**Arabidopsis thaliana Pyridine nucleotide-disulfide oxidoreductase domain-containing protein 2 (At5g49555) [AT5G49555]**

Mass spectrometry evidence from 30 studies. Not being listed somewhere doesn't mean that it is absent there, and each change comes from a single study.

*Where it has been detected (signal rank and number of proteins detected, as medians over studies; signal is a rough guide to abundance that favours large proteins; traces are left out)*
seed [no. 1400 of 7800 (1 study)]
cell suspension culture [no. 1500 of 4800 (1 study)]
dry seed [no. 1500 of 2800 (1 study)]
cultured cells [no. 1900 of 3500 (3 studies, 1200 to 2600)]
leaf epidermis (Arabidopsis thaliana with Fusarium graminearum) [no. 2000 of 3600 (1 study)]
leaf [no. 2600 of 4300 (1 study)]
root [no. 3600 of 7100 (4 studies, 2200 to 5000)]
rosette [no. 3000 of 4600 (2 studies, 2500 to 3500)]
whole plant [no. 3400 of 5600 (4 studies, 2400 to 4300)]
shoot [no. 3500 of 6100 (2 studies, 3300 to 3800)]
seedling [no. 3300 of 5200 (8 studies, middle half 2700 to 3400)]

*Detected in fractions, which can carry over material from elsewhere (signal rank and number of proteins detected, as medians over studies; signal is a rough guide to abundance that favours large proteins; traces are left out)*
cell suspension culture, soluble fraction [no. 1600 of 6000 (1 study)]
seed, monosomes [no. 1700 of 5900 (1 study)]
seed, polysomes [no. 1700 of 6400 (1 study)]

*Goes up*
imbibed (48 h) vs after-ripened seeds, monosomal fraction [seeds of Arabidopsis thaliana accession Cvi-0]: 2-fold (n=3)
Cvi-0 vs Col-0, imbibed seeds, monosomal fraction [seeds of Arabidopsis thaliana accession Cvi-0 vs seeds of Arabidopsis thaliana accession Col-0]: 7.3-fold (n=3)
Cvi-0 vs Col-0, imbibed seeds, polysomal fraction [seeds of Arabidopsis thaliana accession Cvi-0 vs seeds of Arabidopsis thaliana accession Col-0]: 4.5-fold (n=3)
carbon starvation vs control with carbon, in atg7 knockout [Arabidopsis thaliana plants]: 1.7-fold (n=4)

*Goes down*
phosphate vs phosphate-starved [Arabidopsis thaliana suspension cell cultures]: 1.6-fold (n=4)
imbibed (48 h) vs freshly harvested seeds, polysomal fraction [seeds of Arabidopsis thaliana accession Col-0]: 2.7-fold (n=3)
gun1-101 clpc1 double mutant (20 days) vs wild type (11 days) [seedlings of Arabidopsis thaliana Col-0]: 2.4-fold (n=3)

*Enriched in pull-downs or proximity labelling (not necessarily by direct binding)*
SPL-GFP anti-GFP pull-down vs input [anti-GFP pull-downs from nuclear extracts of induced inflorescences of Arabidopsis thaliana pSPL:SPL-GFP pAP1:AP1-GR ap1 cal plants at 9 days after induction vs nuclear extracts of induced inflorescences of Arabidopsis thaliana pSPL:SPL-GFP pAP1:AP1-GR ap1 cal plants at 9 days after induction]: 27-fold (n=4)
mtIF3-HA pull-down vs wild-type control pull-down [anti-HA pull-downs from mitochondria purified from Arabidopsis thaliana]: quantified only in mtIF3-HA (n=2)